C35D10.1, ER membrane protein complex subunit 7 homolog in Caenorhabditis elegans [Q8WQG1]

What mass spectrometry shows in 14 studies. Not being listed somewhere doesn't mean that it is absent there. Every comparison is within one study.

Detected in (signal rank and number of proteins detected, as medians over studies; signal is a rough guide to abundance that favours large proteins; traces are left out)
* intestine	no. 1300 of 2100 (1 study)
* whole organism	no. 1900 of 4400 (2 studies, 1600 to 2200)
* young adult	no. 2300 of 5200 (2 studies, 2100 to 2500)
* whole body	no. 2600 of 5200 (5 studies, 2400 to 3800)
* whole animal	no. 2800 of 5500 (2 studies, 2700 to 2900)
* L4 larva	no. 3600 of 6000 (1 study)

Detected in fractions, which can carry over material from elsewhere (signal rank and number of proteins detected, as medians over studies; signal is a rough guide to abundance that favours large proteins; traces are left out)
* L4 larva, mitochondria	no. 1700 of 5900 (1 study)

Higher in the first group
* adult day 5 vs adult day 1, in single whole adult Caenorhabditis elegans worms: 2x (n=11)

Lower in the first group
* adult day 10 vs adult day 5, in single whole adult Caenorhabditis elegans worms: 1.6x (n=10)

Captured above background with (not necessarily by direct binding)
* SUTU-7::TurboID pull-down vs SEC-61.B TurboID control, in streptavidin pull-downs of biotinylated proteins from whole L4/young adult Caenorhabditis elegans MP3 strain: 12x (n=3)
* SUTU-7::TurboID pull-down in maco-1 mutant vs SEC-61.B TurboID control, in streptavidin pull-downs of biotinylated proteins from whole L4/young adult Caenorhabditis elegans MP3 strain: 8.2x (n=3)

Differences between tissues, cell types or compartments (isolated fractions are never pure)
* gonad vs intestine, single-worm tissue, in Caenorhabditis elegans: 12x lower (n=6)
* gonad vs intestine, tissue pooled from five worms, in Caenorhabditis elegans: 3.6x lower (n=4)